Homo sapiens MEX3C (RNA-binding E3 ubiquitin-protein ligase MEX3C) [Q5U5Q3]

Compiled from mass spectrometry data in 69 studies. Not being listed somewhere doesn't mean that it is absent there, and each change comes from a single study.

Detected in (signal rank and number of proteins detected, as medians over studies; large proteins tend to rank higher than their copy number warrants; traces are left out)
• soleus muscle [#470 of 5800 (1 study)]
• IMR-90 cells [#1900 of 7500 (1 study)]
• JeKo-1 cells [#3000 of 5500 (1 study)]
• D283 Med cells [#4500 of 9600 (1 study)]
• iPSC-derived cardiomyocytes [#4400 of 8600 (2 studies, 3400 to 5400)]
• OPM-2 cells [#4500 of 8100 (1 study)]
• embryoid bodies [#5000 of 9500 (1 study)]
• MD55A3 cells [#4500 of 7700 (1 study)]
• sperm [#4200 of 6800 (2 studies, 3000 to 5500)]
• Jurkat cells [#4700 of 7700 (1 study)]
• induced pluripotent stem cells [#4800 of 8000 (5 studies, 4100 to 4800)]
• HEK293 cells [#4500 of 7000 (6 studies, 3300 to 7600)]
• iPSC-derived neurons [#4600 of 7500 (2 studies, 4600 to 4700)]
• Ramos cells [#4400 of 6800 (1 study)]
• MAST109 cells [#5100 of 8700 (1 study)]
• A549 cells [#4900 of 7900 (1 study)]
• MIA PaCa-2 cells [#5100 of 8600 (1 study)]
• Mast97 cells [#5200 of 8700 (1 study)]
• cancer cell lines [#4800 of 7300 (1 study)]
• trophectoderm-like cells [#5500 of 8600 (1 study)]
• foreskin fibroblasts [#5600 of 9000 (1 study)]
• SH-SY5Y cells [#5700 of 9000 (4 studies, 5100 to 6100)]
• lentoid bodies [#5600 of 8700 (1 study)]
• embryonic stem cells [#5800 of 9000 (3 studies, 5000 to 5900)]
• LP-1 cells [#5500 of 8100 (1 study)]
• HT-1080 cells [#5900 of 8900 (1 study)]
• medulloblastoma [#5700 of 8200 (1 study)]
• medulloblastoma tumor [#5800 of 8300 (1 study)]
• prostate cancer cells [#6300 of 9600 (1 study)]
• KCNR cells [#6100 of 8700 (1 study)]
• SK-MEL-28 cells [#7500 of 11000 (1 study)]

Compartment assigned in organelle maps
• nucleus [U2OS cells, NCI-H1975 cells]
• cytosol, including cytoskeleton [HCC827 cells, NCI-H322 cells]
• actin cytoskeleton [HEK293 cells]

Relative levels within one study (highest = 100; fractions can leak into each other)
• haematopoietic and lymphoid cancer cell lines 100, autonomic ganglia cancer cell lines 92, soft tissue cancer cell lines 84, bone cancer cell lines 78, down to upper aerodigestive tract cancer cell lines 27
• HCC1187 cells 100, BT-549 cells 74, HCC1569 cells 72, MCF7 cells 66, down to SK-BR-3 cells 46
• HCC1599 cells 100, BT-549 cells 79, HCC2157 cells 77, MDA-MB-453 cells 74, down to MDA-MB-231 cells 52

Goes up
• human 22Rv1 prostate cancer cells vs human RWPE-1 benign prostate epithelial cells; 22Rv1 prostate cancer cells vs benign RWPE-1 cells, both in MEM: 2.7x (n=3)
• human HFFF-TERT fibroblasts; MG132 (from 2 h after infection) vs no MG132, in vaccinia virus infection at 12 h: 1.5x (n=3)
• proliferative early-passage human IMR90 lung fibroblasts; DMAG-17 (3 days) vs untreated: 1.9x (n=3)
• H9 human embryonic stem cells differentiating into induced neurons by NGN2 induction; day 1 vs day 0 of neuronal differentiation: 1.9x (n=2)
• H9 human embryonic stem cells differentiating into induced neurons by NGN2 induction; day 2 vs day 0 of neuronal differentiation: 1.6x (n=2)
• H9 human embryonic stem cells differentiating into induced neurons by NGN2 induction; day 4 vs day 0 of neuronal differentiation: 2x (n=2)
• H9 human embryonic stem cells differentiating into induced neurons by NGN2 induction; day 6 vs day 0 of neuronal differentiation: 2.7x (n=2); this study has 3 more such comparisons
• human induced pluripotent stem cells 201B7 vs human dermal fibroblasts HDF1388 in culture; iPSC 201B7 vs parental dermal fibroblasts: 4.6x (n=3)
• human LNCaP prostate cancer cells vs human RWPE-1 benign prostate epithelial cells; LNCaP prostate cancer cells vs benign RWPE-1 cells, both in MEM: 1.9x (n=3)
• human LUHMES cells differentiated towards neurons in culture; day 15 of differentiation vs day 0, wild type: 3.1x (n=3)
• early-stage non-small cell lung cancer tumours; large cell neuroendocrine carcinoma vs adenocarcinoma: 1.3x (n=10)
• human PC3 prostate cancer cells vs human RWPE-1 benign prostate epithelial cells; PC3 prostate cancer cells vs benign RWPE-1 cells, both in MEM: 1.8x (n=3)
• human SH-SY5Y neuroblastoma cells; differentiated vs undifferentiated, wild type: quantified only in Diff WT (n=3)

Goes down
• human A549 cells; influenza A virus infection (18 h) vs mock: 1.9x (n=3)
• human A549-ACE2 cells; SARS-CoV-2 infection (24 h) vs uninfected: 1.4x (n=2)
• 10-week cortical organoids differentiated from human induced pluripotent stem cells vs human induced pluripotent stem cells (UCLiOO017-A-1 line); cortical organoids (IDMA medium) vs undifferentiated iPSCs: 1.7x (n=3)
• human HEK293T cells; HBO1 overexpression vs empty vector: quantified only in vector control (n=3)
• human HMC3 microglial cells; narciclasine (24 h) vs DMSO: 4.2x (n=3)
• human iPSC-derived cardiomyocytes; day 60 vs day 5 of maturation, cTnC D65A mutant: 18x (n=3)
• human KOLF2.1J iPSCs differentiated into neurons in culture; day 7 of neuronal differentiation vs undifferentiated iPSCs: 2x (n=5)
• human KOLF2.1J iPSCs differentiated into neurons in culture; day 10 of neuronal differentiation vs undifferentiated iPSCs: 2.8x (n=5)
• human KOLF2.1J iPSCs differentiated into neurons in culture; day 14 of neuronal differentiation vs undifferentiated iPSCs: 8.2x (n=5)
• human KOLF2.1J iPSCs differentiated into neurons in culture; day 21 of neuronal differentiation vs undifferentiated iPSCs: 7.4x (n=5)
• human KOLF2.1J iPSCs differentiated into neurons in culture; day 28 of neuronal differentiation vs undifferentiated iPSCs: quantified only in day 0 (n=5)
• human Ff-I01 iPSCs differentiated into hepatocyte-like cells in 2D culture; day 4 of differentiation vs day 0 iPSCs: 1.6x (n=2)
• human Ff-I01 iPSCs differentiated into hepatocyte-like cells in 2D culture; day 7 of differentiation vs day 0 iPSCs: 2.1x (n=3)
• human Ff-I01 iPSCs differentiated into hepatocyte-like cells in 2D culture; day 11 of differentiation vs day 0 iPSCs: 1.6x (n=3)
• human Ff-I01 iPSCs differentiated into hepatocyte-like cells in 2D culture; day 13 of differentiation vs day 0 iPSCs: 2x (n=3); this study has 2 more such comparisons
• human Jurkat T cells; activation for 18 h vs unstimulated: 1.7x (n=3)
• human LNCaP cells; compound T (48 h) vs DMSO: 1.8x (n=3)
• human MM.1S multiple myeloma cells; E14 (1 µM, 18 h) vs DMSO: 2.9x (n=4)
• human PC3 cells; compound T (48 h) vs DMSO: 2.1x (n=3)
• human U1 promonocytic cells latently infected with HIV-1; DON vs untreated: 1.7x (n=3)
• human U1 promonocytic cells latently infected with HIV-1; DON plus prostratin vs untreated: 1.8x (n=3)
• human U251 glioblastoma cells under continuous temozolomide treatment; temozolomide for 3 days vs untreated: 2x (n=5)
• human U251 glioblastoma cells under continuous temozolomide treatment; temozolomide for 6 days vs untreated: 2.7x (n=5)
• human U251 glioblastoma cells under continuous temozolomide treatment; temozolomide for 10 days vs untreated: 1.9x (n=5)
• human U937 promonocytic cells; DON vs untreated: 2.9x (n=3)
• human U937 promonocytic cells; DON plus prostratin vs untreated: 4.2x (n=3)

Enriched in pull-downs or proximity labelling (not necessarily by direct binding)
• lncRNA RAP-MS pull-downs from human foreskin fibroblasts lytically infected with HCMV Toledo; RNA1.2 sense probe vs antisense probe: quantified only in RNA1.2 sense (n=2)
• lncRNA RAP-MS pull-downs from human foreskin fibroblasts lytically infected with HCMV Toledo; RNA4.9 sense probe vs antisense probe: quantified only in RNA4.9 sense (n=2)
• lncRNA RAP-MS pull-downs from human foreskin fibroblasts lytically infected with HCMV Toledo; RNA2.7 sense probe vs antisense probe: quantified only in RNA2.7 sense (n=2)
• streptavidin pull-downs of biotinylated proteins from human HEK293 T-REx cells expressing miniTurboID-V5; PRICKLE2 miniTurboID vs miniTurboID alone: quantified only in PRICKLE2 bait (n=5)
• RNA-binding protein eRIC pull-downs from cultured patient-derived human osteosarcoma cells; UV crosslinked vs non-crosslinked: 2.5x (n=8)

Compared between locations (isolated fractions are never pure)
• Homo sapiens CD4+ T cells; nucleus vs cytosol, resting cells: 2.3x higher (n=3)

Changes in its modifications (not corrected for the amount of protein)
• S229 phosphorylation (Q5U5Q3): human OVCAR5 ovarian cancer cells; cisplatin for 24 h vs untreated, V5-CT45 cells: 1.8x lower (n=4)
• S320 phosphorylation (Q5U5Q3): human A549 cells; HBSS starvation (1 h) vs fed DMEM: 2.3x lower (n=6)
• S320 phosphorylation (Q5U5Q3): human cardiac myocytes (HCM) in culture; 10% serum (10 min) vs untreated: 1.6x higher (n=4)
• S320 phosphorylation (Q5U5Q3): human MIA PaCa-2 cells; 10% serum (10 min) vs untreated: 18x higher (n=4)
• S320 phosphorylation (Q5U5Q3): human ML-1 cells; 10% serum (10 min) vs untreated: 26x lower (n=4)
• S537 phosphorylation (Q5U5Q3): human BT-474 cells; 10% serum (10 min) vs untreated: 2.1x lower (n=4)
• S537 phosphorylation (Q5U5Q3): human HaCaT cells; 10% serum (10 min) vs untreated: 3.2x lower (n=4)
• S537 phosphorylation (Q5U5Q3): human MCF7 breast cancer cells; long-term estrogen-deprived (LTED) vs parental, both serum-starved and unstimulated: 17x lower (n=3)
• S537 and/or T541 phosphorylation (Q5U5Q3): human U251 glioblastoma cells; 10 µM L41 (72 h) vs untreated: 1.7x lower (n=4)
• S537 and/or T541 phosphorylation (Q5U5Q3): human U251 glioblastoma cells; 10 µM ALGERNON (72 h) vs untreated: 1.5x lower (n=4)
• S537 and/or T541 and/or S545 phosphorylation (Q5U5Q3): human 59M ovarian cancer cells; CT45 siRNA vs control siRNA, untreated: 1.6x higher (n=4)
• S540 phosphorylation (Q5U5Q3): human HaCaT cells; 10% serum (10 min) vs untreated: 150x lower (n=4)
• S545 phosphorylation (Q5U5Q3): human DLD-1 cells; 10% serum (10 min) vs untreated: 2.2x higher (n=4)
• S545 phosphorylation (Q5U5Q3): human HaCaT cells; 10% serum (10 min) vs untreated: 3.2x higher (n=4)
• S545 phosphorylation (Q5U5Q3): human ML-1 cells; 10% serum (10 min) vs untreated: 1.8x higher (n=4)
• S545 and/or T547 phosphorylation (Q5U5Q3): differentiated human SGBS adipocytes at day 12 vs human SGBS preadipocytes; differentiated adipocytes (solvent) vs preadipocytes: 3.4x lower (n=4)
• T541 phosphorylation (Q5U5Q3): human HaCaT cells; 10% serum (10 min) vs untreated: 2.2x lower (n=4)
• T541 phosphorylation (Q5U5Q3): human HepG2 cells; 10% serum (10 min) vs untreated: 3.9x higher (n=4)
• T547 phosphorylation (Q5U5Q3): human SU-DHL-4 cells; additional 10% serum (10 min) vs untreated: 150x higher (n=4)